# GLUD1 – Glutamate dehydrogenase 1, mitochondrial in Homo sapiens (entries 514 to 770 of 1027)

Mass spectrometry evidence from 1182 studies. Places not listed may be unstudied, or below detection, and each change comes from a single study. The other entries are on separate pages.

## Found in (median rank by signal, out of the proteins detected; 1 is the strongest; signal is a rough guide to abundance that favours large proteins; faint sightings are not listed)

• HEK293A cells; no. 580 of 4400 (1 study)
• K562 cells; no. 670 of 5900 (24 studies, middle half 560 to 810)
• MCF7-TR cells; no. 310 of 1300 (1 study)
• bronchoalveolar lavage fluid; no. 500 of 3200 (2 studies, 220 to 780)
• iPSC-derived midbrain progenitor cells; no. 720 of 6700 (1 study)
• gastric tumor tissue immune cells; no. 360 of 1600 (1 study)
• NBL-S cells; no. 550 of 3900 (1 study)
• cancer-associated fibroblasts; no. 730 of 6700 (2 studies, 200 to 1300)
• JSQ-3 cells; no. 510 of 3300 (1 study)
• epidermis of skin equivalent; no. 550 of 3700 (1 study)
• H460 cells; no. 730 of 6500 (1 study)
• RPMI-8226 cells; no. 610 of 4500 (2 studies, 320 to 900)
• coronary artery; no. 270 of 880 (1 study)
• HEL92.1.7 cells; no. 700 of 5800 (1 study)
• uterosacral ligament; no. 270 of 870 (1 study)
• cancer cell lines; no. 770 of 6900 (2 studies, 420 to 1100)
• BT-20 cells; no. 830 of 8100 (1 study)
• HD-MB03 cells; no. 610 of 4300 (2 studies, 510 to 700)
• olfactory mucosa; no. 540 of 3300 (1 study)
• pancreatic stroma; no. 420 of 2000 (1 study)
• lymph node; no. 420 of 2000 (1 study)
• UT-7 cells; no. 720 of 5900 (1 study)
• EGI-1 cells; no. 710 of 5800 (1 study)
• A549-ACE2 cells (Homo sapiens with Severe acute respiratory syndrome-related coronavirus); no. 710 of 5700 (1 study)
• urinary bladder; no. 520 of 3100 (2 studies, 340 to 710)
• mesenchymal stem cells; no. 790 of 6900 (2 studies, 660 to 920)
• SK-MEL-239 cells; no. 660 of 4700 (1 study)
• HL-60 cells; no. 600 of 3800 (5 studies, 150 to 1500)
• blood platelets; no. 490 of 2600 (4 studies, 130 to 510)
• T24 cells; no. 730 of 5700 (3 studies, 180 to 1300)
• AC16 cells; no. 780 of 6500 (2 studies, 680 to 880)
• kidney organoids; no. 610 of 3800 (2 studies, 470 to 740)
• PC-3 cells; no. 750 of 5800 (8 studies, middle half 620 to 930)
• epidermis; no. 320 of 1000 (3 studies, 140 to 460)
• RERF-LC-KJ cells; no. 560 of 3300 (1 study)
• LS180 cells; no. 1100 of 11000 (1 study)
• HAP1 cells; no. 860 of 7100 (10 studies, middle half 730 to 1400)
• Burkitt lymphoma tumor; no. 710 of 4900 (1 study)
• BEAS-2B cells; no. 530 of 2600 (3 studies, 220 to 950)
• spleen; no. 580 of 3200 (1 study)
• mammary gland; no. 320 of 950 (1 study)
• double-positive cells; no. 800 of 5800 (1 study)
• gastric tumor tissue; no. 400 of 1500 (1 study)
• NLF cells; no. 630 of 3600 (1 study)
• anterior lens capsule; no. 780 of 5500 (1 study)
• telencephalic organoids; no. 820 of 5900 (1 study)
• keratinocytes; no. 700 of 4400 (2 studies, 630 to 780)
• Ishikawa cells; no. 780 of 5400 (2 studies, 760 to 800)
• 1321N1 cells; no. 1100 of 11000 (1 study)
• 1BR3-hTERT cells; no. 920 of 7400 (1 study)
• HCC827 cells; no. 730 of 4500 (2 studies, 290 to 1200)
• AGS cells; no. 800 of 5300 (3 studies, 530 to 1100)
• HPNE cells; no. 780 of 4900 (1 study)
• SUM159PT cells; no. 860 of 6000 (4 studies, 460 to 1100)
• A673 cells; no. 860 of 5900 (2 studies, 530 to 1200)
• SNU-387 cells; no. 890 of 6300 (2 studies, 390 to 1400)
• articular chondrocytes; no. 960 of 7200 (1 study)
• melanoma tumor; no. 590 of 2700 (1 study)
• skeletal muscle; no. 530 of 2200 (15 studies, middle half 480 to 810)
• skin dermal-epidermal junction; no. 340 of 920 (1 study)
• iPSC-derived neural stem cells (Homo sapiens with Zika virus); no. 440 of 1500 (1 study)
• colon cancer cells; no. 890 of 6100 (1 study)
• IMR-32 cells; no. 640 of 3200 (1 study)
• DU145 cells; no. 910 of 6200 (2 studies, 800 to 1000)
• NCI-H2030 cells; no. 870 of 5600 (2 studies, 650 to 1100)
• neurons; no. 880 of 5800 (1 study)
• hippocampal graft (Homo sapiens with Mus musculus); no. 1000 of 7600 (1 study)
• ocular surface; no. 470 of 1600 (1 study)
• SeAx cells; no. 690 of 3500 (1 study)
• brain organoids (Homo sapiens with Oropouche virus); no. 850 of 5200 (1 study)
• iPS cells; no. 680 of 3400 (5 studies, 510 to 810)
• dermal microvascular endothelial cells; no. 960 of 6700 (2 studies, 760 to 1200)
• SNU-423 cells; no. 970 of 6600 (1 study)
• LN-229 cells; no. 640 of 2900 (1 study)
• carotid artery; no. 560 of 2200 (1 study)
• thrombus; no. 580 of 2300 (1 study)
• HEK293 Flp-In cells; no. 1100 of 8400 (1 study)
• OSU-CLL cells; no. 360 of 840 (1 study)
• iPSC-derived midbrain dopaminergic neurons; no. 1000 of 6800 (2 studies, 920 to 1100)
• B-ALL cells; no. 530 of 1800 (1 study)
• 293T cells (Homo sapiens with Severe acute respiratory syndrome coronavirus 2); no. 1100 of 7600 (1 study)
• 293T cells; no. 1100 of 7600 (1 study)
• OCI cells; no. 680 of 2900 (1 study)
• appendix; no. 580 of 2000 (1 study)
• feces (microbial community with Homo sapiens); no. 510 of 1600 (1 study)
• HEK293T cells (Homo sapiens with Human immunodeficiency virus 2); no. 370 of 820 (1 study)
• iPSC-derived cardiomyocyte differentiation culture; no. 860 of 4400 (1 study)
• osteosarcoma cells; no. 1100 of 7100 (1 study)
• arterial media; no. 340 of 670 (1 study)
• iPSC-derived neural stem cells (Homo sapiens with Dengue virus); no. 510 of 1500 (1 study)
• iPSC-derived neural stem cells; no. 520 of 1500 (1 study)
• intestine; no. 690 of 2600 (1 study)
• neural retina; no. 390 of 810 (1 study)
• MDA-MB-231-LM2 cells; no. 1000 of 5600 (1 study)
• umbilical artery; no. 310 of 500 (1 study)
• giant cell tumor of bone cells; no. 1200 of 7000 (1 study)
• cortical plate; no. 710 of 2600 (1 study)
• gastric tumor stroma; no. 550 of 1500 (1 study)
• OVCAR-8 cells; no. 1100 of 6300 (2 studies, 1000 to 1200)
• COR-L24 cells; no. 1300 of 8500 (1 study)
• mural thrombus; no. 590 of 1700 (1 study)
• intracellular in epithelial cells (Pseudomonas aeruginosa with Homo sapiens); no. 920 of 4200 (1 study)
• NCI-H660 cells; no. 1400 of 9500 (1 study)
• HEK293T cells (Homo sapiens with Severe acute respiratory syndrome coronavirus 2); no. 1000 of 5200 (1 study)
• vertebral bone marrow; no. 400 of 760 (1 study)
• HFF-1 cells (Homo sapiens with Monkeypox virus); no. 800 of 3000 (1 study)
• SiHa cells; no. 550 of 1400 (1 study)
• soleus muscle; no. 900 of 3600 (1 study)
• gingival crevicular fluid (Homo sapiens with microbial community); no. 740 of 2500 (1 study)
• bile; no. 690 of 2000 (2 studies, 570 to 800)
• mammary xenograft tumor (Homo sapiens with Mus musculus); no. 1400 of 8100 (1 study)
• MO3.13 cells; no. 630 of 1700 (3 studies, 280 to 920)
• type 2 skeletal muscle fibers; no. 670 of 1900 (1 study)
• chorionic villi; no. 520 of 1100 (2 studies, 140 to 910)
• Merkel cell carcinoma xenograft tumor (Homo sapiens with Mus musculus); no. 1700 of 11000 (1 study)
• BJ fibroblasts; no. 810 of 2500 (1 study)
• saliva; no. 480 of 830 (2 studies, 250 to 700)
• skin fibroblasts; no. 1200 of 5700 (3 studies, 710 to 1300)
• uterine fluid; no. 820 of 2400 (1 study)
• blood neutrophils; no. 1000 of 3900 (8 studies, middle half 740 to 1200)
• iPSC-derived neural cells; no. 1500 of 8300 (1 study)
• CHP-212 cells; no. 730 of 1900 (1 study)
• MCF7 and T47D cells; no. 1500 of 7400 (1 study)
• type 1 skeletal muscle fibers; no. 740 of 1900 (1 study)
• BeWo b30 cells; no. 1100 of 4000 (1 study)
• gingival crevicular fluid; no. 520 of 880 (1 study)
• A549-ACE2 cells (Homo sapiens with Severe acute respiratory syndrome coronavirus 2); no. 1400 of 6000 (2 studies, 720 to 2000)
• HEL cells; no. 1300 of 5500 (1 study)
• tear fluid; no. 1000 of 3100 (3 studies, 380 to 1000)
• neutrophils; no. 940 of 2700 (2 studies, 330 to 1600)
• 2-cell embryo; no. 1400 of 6100 (1 study)
• skeletal muscle fibers; no. 790 of 1800 (3 studies, 210 to 910)
• OMM2.3 cells; no. 1100 of 3300 (1 study)
• RT-112 cells; no. 950 of 2600 (2 studies, 300 to 1600)
• HEK293T cells (Homo sapiens with Human immunodeficiency virus 1); no. 560 of 890 (1 study)
• germinal vesicle oocytes; no. 1500 of 6000 (1 study)
• decidua; no. 840 of 1900 (1 study)
• Flp-In 293 cells; no. 1700 of 7700 (1 study)
• HCT-15 cells; no. 1500 of 5900 (2 studies, 810 to 2300)
• A549-ACE2 cells; no. 1600 of 6000 (2 studies, 740 to 2400)
• diffuse intrinsic pontine glioma cells; no. 1000 of 2600 (1 study)
• LM2 cells; no. 1900 of 7400 (1 study)
• urine; no. 1000 of 2100 (2 studies, 720 to 1400)
• stratum corneum; no. 1400 of 3500 (1 study)
• oocytes; no. 1100 of 1900 (1 study)
• SK-BR-3 cells; no. 1900 of 5700 (2 studies, 1600 to 2200)
• surgical drain fluid; no. 1100 of 1700 (1 study)
• IMR-90 cells; no. 2300 of 7500 (1 study)
• testis; no. 1900 of 3900 (2 studies, 470 to 3300)
• sperm; no. 1900 of 4000 (5 studies, 750 to 2800)
• dental plaque (microbial community with Homo sapiens); no. 1500 of 2500 (1 study)
• blood; no. 1900 of 3400 (1 study)
• K029A cells; no. 3700 of 6600 (1 study)

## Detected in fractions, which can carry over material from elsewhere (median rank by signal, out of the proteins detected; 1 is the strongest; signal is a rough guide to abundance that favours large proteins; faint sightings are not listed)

• liver, mitochondria; no. 1 of 480 (1 study)
• liver, low-speed pellet; no. 5 of 3600 (1 study)
• Brodmann area 39 cortex, sarkosyl-insoluble fraction; no. 5 of 1200 (1 study)
• liver, microsomes; no. 11 of 3800 (1 study)
• MCF-12F cells, mitochondria; no. 9 of 2100 (1 study)
• MOLM-13 cells, mitochondria; no. 11 of 2100 (1 study)
• MDA-MB-231 cells, mitochondria; no. 13 of 2100 (1 study)
• K562 cells, mitochondria; no. 19 of 3100 (1 study)
• spinal cord, synaptoneurosomes; no. 29 of 5500 (1 study)
• glomerulus, cellular fraction; no. 22 of 2300 (1 study)
• liver, RIPA-soluble fraction; no. 25 of 2200 (1 study)
• T47D cells, mitochondria; no. 28 of 2100 (1 study)
• kidney tubulointerstitium, cellular fraction; no. 35 of 2000 (1 study)
• cerebral cortex, synaptosomes; no. 23 of 840 (1 study)
• K562 cells, mitochondria soluble fraction; no. 39 of 2200 (1 study)
• glioblastoma cells, mitochondria-associated membranes; no. 73 of 7500 (1 study)
• substantia nigra pars compacta, neuromelanin granules; no. 31 of 1200 (1 study)
• cerebral cortex, synaptoneurosomes; no. 68 of 5400 (1 study)
• Caco-2 cells, membranes; no. 51 of 2600 (1 study)
• white matter, extracellular vesicles; no. 63 of 3500 (1 study)
• skin, amyloid fibril extract; no. 55 of 1900 (1 study)
• retinal pigment epithelium, mitochondria-enriched fraction; no. 85 of 4100 (1 study)
• cerebral cortex, sarkosyl-insoluble fraction; no. 69 of 1800 (1 study)
• PC-3 cells, membranes; no. 110 of 4600 (1 study)
• brain, sarkosyl-insoluble fraction; no. 82 of 2500 (1 study)
• HAP1 cells, mitochondria; no. 88 of 2700 (1 study)
• frontal cortex, extracellular matrix; no. 52 of 900 (1 study)
• appendix, lysosome-enriched fraction; no. 81 of 2100 (1 study)
• HEK293T cells, mitochondria; no. 96 of 2800 (2 studies, 57 to 140)
• engineered vascular tissue, soluble extract; no. 170 of 8100 (1 study)
• fibroblasts, organelles; no. 160 of 6700 (1 study)
• MRC-5 cells, extracellular vesicles; no. 61 of 830 (1 study)
• fibroblasts, organelles (Homo sapiens with Murine respirovirus); no. 180 of 6700 (1 study)
• U2OS cells, mitochondria; no. 100 of 2100 (1 study)
• HEK293 cells, mitochondria; no. 150 of 4400 (4 studies, 61 to 220)
• brain microvessels, microvessels; no. 96 of 1600 (1 study)
• SH-SY5Y cells, mitochondria; no. 140 of 3000 (1 study)
• LNCaP cells, extracellular vesicles; no. 160 of 3800 (1 study)
• kidney organoids, cellular fraction; no. 180 of 4100 (1 study)
• subventricular zone, extracellular matrix; no. 75 of 700 (1 study)
• iPSC-derived cortical neurons, insoluble fraction; no. 170 of 3200 (1 study)
• skin, cellular extract; no. 120 of 1500 (1 study)
• gastric mucus, mucus; no. 98 of 970 (1 study)
• angular gyrus, Sarkosyl-soluble fraction; no. 200 of 4000 (1 study)
• cancer-associated fibroblasts, culture medium; no. 210 of 4100 (1 study)
• middle frontal gyrus, membranes; no. 140 of 1700 (1 study)
• DOK cells, migrasomes; no. 170 of 2300 (1 study)
• fibroblasts, nucleus; no. 290 of 6600 (1 study)
• dermis, salt-extractable matrix; no. 90 of 640 (1 study)
• angular gyrus, sarkosyl-insoluble fraction; no. 320 of 7500 (1 study)
• fibroblasts, nucleus (Homo sapiens with Murine respirovirus); no. 310 of 6600 (1 study)
• kidney organoids, extracellular matrix; no. 220 of 3500 (1 study)
• retina, lysis buffer extract; no. 260 of 4400 (1 study)
• brain white matter, myelin; no. 280 of 4600 (1 study)
• HIPEC cells, extracellular vesicles; no. 200 of 2200 (1 study)
• brain, extracellular vesicles; no. 210 of 2400 (2 studies, 120 to 300)
• HD-MB03 cells, nucleus; no. 200 of 2200 (1 study)
• Caco-2 cells, culture medium; no. 210 of 2200 (1 study)
• virions (Zaire ebolavirus with Homo sapiens); no. 260 of 3300 (1 study)
• hippocampus, lysis buffer extract; no. 300 of 4300 (1 study)
• HCT116 cells, cytoplasm; no. 250 of 3000 (2 studies, 240 to 260)
• kidney tubulointerstitium, extracellular matrix-enriched fraction; no. 180 of 1500 (1 study)
• omentum, extracellular matrix; no. 130 of 730 (1 study)
• adipocytes, mitochondria; no. 220 of 2000 (1 study)
• K562 cells, mitochondria insoluble fraction; no. 260 of 2700 (1 study)
• AMO-1 cells, cell surface; no. 290 of 3400 (1 study)
• breast fibroblasts, extracellular vesicles; no. 220 of 1900 (1 study)
• lung, soluble fraction; no. 250 of 2300 (1 study)
• NCCIT cells, membranes; no. 310 of 3400 (1 study)
• aortic valve, core matrisome extract; no. 140 of 740 (1 study)
• foreskin fibroblasts, cytoplasm; no. 420 of 5900 (1 study)
• colorectal cancer cell lines, culture medium; no. 360 of 4100 (1 study)
• glomerulus, extracellular matrix-enriched fraction; no. 190 of 1100 (1 study)
• U2OS cells, mitochondria-enriched membranes; no. 360 of 3900 (1 study)
• pancreatic cancer cell lines, culture medium; no. 380 of 4100 (1 study)
• HCT116 cells, mitochondria; no. 260 of 1900 (2 studies, 30 to 480)
• H1703 cells, culture medium; no. 200 of 1100 (1 study)
• bronchial epithelial cells, apical secretome; no. 140 of 500 (1 study)
• IMR-90 cells, soluble fraction; no. 540 of 7100 (1 study)
• circulating angiogenic cells, culture medium; no. 210 of 1100 (1 study)
• bronchial epithelial cells, mucus; no. 410 of 4000 (1 study)
• fetal cortex cerebroids, cellular CHAPS-soluble fraction; no. 340 of 2700 (1 study)
• lung cancer cell lines, culture medium; no. 430 of 4100 (1 study)
• H1650 cells, culture medium; no. 180 of 730 (1 study)
• HEK293T cells, mitoribosomes; no. 160 of 580 (1 study)
• virions (Human betaherpesvirus 5 with Homo sapiens); no. 360 of 2800 (1 study)
• retina, RIPA buffer extract; no. 480 of 4600 (1 study)
• HEK293T cells, lysosomes; no. 370 of 2700 (1 study)
• HEK293 cells, soluble fraction; no. 480 of 4300 (1 study)
• PLB-985 cells, extracellular vesicles (Homo sapiens with Aspergillus fumigatus); no. 290 of 1500 (1 study)
• cingulate gyrus, sarkosyl-insoluble fraction; no. 250 of 1100 (1 study)
• SiHa cells, cytoplasm; no. 360 of 2200 (1 study)
• stomach, ultrafiltrate below 10 kDa; no. 320 of 1700 (1 study)
• NCI-H358 tumoroids, extracellular matrix extract; no. 390 of 2500 (1 study)
• iPSC-derived astrocytes, culture medium; no. 440 of 3100 (1 study)
• hippocampus, RIPA buffer extract; no. 500 of 4200 (1 study)
• PLB-985 cells, extracellular vesicles; no. 310 of 1500 (1 study)
• SK-BR-3 cells, membranes; no. 400 of 2500 (1 study)
• HL-60 cells, nucleus; no. 290 of 1300 (1 study)
• MM.1S cells, cell surface; no. 440 of 2900 (1 study)
• stem cells from human exfoliated deciduous teeth, culture medium; no. 380 of 2100 (1 study)
• placenta, extracellular matrix; no. 270 of 1100 (1 study)
• pancreatic cancer cell lines, cell surface; no. 500 of 3600 (1 study)
• glioblastoma cells, culture medium; no. 440 of 2300 (1 study)